## Lipids of gastrocnemius muscle mitochondria from resting low-capacity runner rats

Low-capacity runner (LCR) rats come from a line selectively bred for poor intrinsic aerobic treadmill running capacity. Mitochondria were isolated from frozen gastrocnemius muscle of resting animals and their lipids measured by reversed-phase LC-MS in negative ion mode. Negative mode favours acidic and ethanolamine lipids, so signal strength reflects ionization as well as amount.

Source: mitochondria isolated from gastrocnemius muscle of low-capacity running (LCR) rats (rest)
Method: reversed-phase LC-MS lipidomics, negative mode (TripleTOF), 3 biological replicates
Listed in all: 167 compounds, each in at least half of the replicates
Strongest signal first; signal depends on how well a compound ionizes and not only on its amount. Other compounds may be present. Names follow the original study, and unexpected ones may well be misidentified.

Rank	Compound
1	PE 40:6
2	PE P-38:6
3	PE P-40:6
4	PE 38:4
5	FA 18:1
6	PE 38:6
7	PC 34:2
8	PC 36:4
9	PI 38:4
10	PC 38:6
11	PE P-40:5
12	PE P-38:5
13	FA 18:2
14	PE 36:2
15	PE 40:7
16	PC 34:1
17	PE 40:5
18	PC 36:2
19	PE 38:5
20	PE 40:8
21	PI 38:2
22	PI 40:6
23	PC 38:4
24	PC 38:5
25	PC 36:3
26	PG 34:1
27	PS 40:6
28	PE P-36:1
29	PG 36:2
30	LPE 22:6
31	FA 22:0
32	PE P-38:4
33	PI 40:5
34	CL 72:8
35	PC 36:1
36	PI 34:1
37	PE 34:2
38	CL 72:7
39	PE P-36:4
40	PC 40:6
41	PE 38:3
42	PE 36:3
43	PG 34:2
44	PE P-34:1
45	PC 32:0
46	PC 42:10
47	FA 20:1
48	PE P-34:2
49	PG 36:1
50	Arachidonic acid
51	FA 22:1
52	PE P-34:0
53	PC 40:7
54	FA 24:0
55	PC 32:1
56	PE 39:6
57	CL 72:6
58	PC 40:5
59	PS 38:4
60	PE 36:1
61	PI 36:2
62	PI 38:5
63	PE P-40:4
64	PE P-36:3
65	PC 34:3
66	PS 41:6
67	PC 37:4
68	CL 76:12
69	PI 40:4
70	PC 35:2
71	PE P-38:3
72	PE 41:6
73	PC 38:2
74	CL 76:11
75	LPE 20:4
76	PE 37:4
77	PE 38:7
78	PG 44:12
79	LPE 22:5
80	PG 35:1
81	PE 36:5
82	PE 34:1
83	CL 74:9
84	PC 35:0
85	PE P-42:6
86	FA 20:2
87	PE 39:4
88	PG 36:0
89	LPE 18:0
90	CL 74:8
91	PC 32:2
92	PC 30:0
93	PC 39:6
94	CL 70:7
95	PG 36:3
96	PG 32:0
97	FA 24:1
98	PC 35:4
99	PE 39:5
100	PE P-35:1
101	CL 72:5
102	PE 42:9
103	PI 36:4
104	PG 38:4
105	PE 35:2
106	PC 36:0
107	PC 33:1
108	PE P-36:5
109	PE P-38:2
110	CL 74:7
111	PE 38:2
112	FA 22:3
113	PE P-38:1
114	PE 39:7
115	PE 42:7
116	CL 70:6
117	PG 40:6
118	PC 37:5
119	PC 33:2
120	PE P-32:0
121	PE 37:2
122	PI 34:2
123	PC 31:0
124	PE 42:8
125	PI 38:6
126	PC 37:2
127	FA 22:2
128	PG 38:3
129	PG 40:7
130	PG 38:6
131	PI 40:7
132	PG 38:2
133	PG 40:8
134	PC 35:3
135	CL 72:9
136	PG 33:0
137	CL 70:5
138	CL 80:15
139	PS 39:6
140	PG 32:1
141	PG 36:4
142	PE 40:9
143	PE P-33:0
144	PG 38:5
145	LPE 18:1
146	PC 42:1
147	PC 33:0
148	PG 33:1
149	PC 35:5
150	PG 35:2
151	CL 70:4
152	PE P-32:1
153	CL 74:11
154	PE 32:1
155	PE 34:3
156	CL 66:1
157	CL 70:3
158	PC 30:1
159	PE P-34:3
160	PE 32:0
161	PG 42:10
162	CL 68:1
163	PE 36:6
164	PE 34:0
165	CL 78:13
166	PC 42:8
167	PE 33:2

Phosphatidylethanolamines rich in polyunsaturated chains lead the phospholipids, notably PE 40:6 (typically stearoyl-docosahexaenoyl) and the plasmalogen PE P-38:6. Cardiolipins, the signature lipid of the inner mitochondrial membrane, are detected, led by CL 72:8, the tetralinoleoyl form typical of muscle.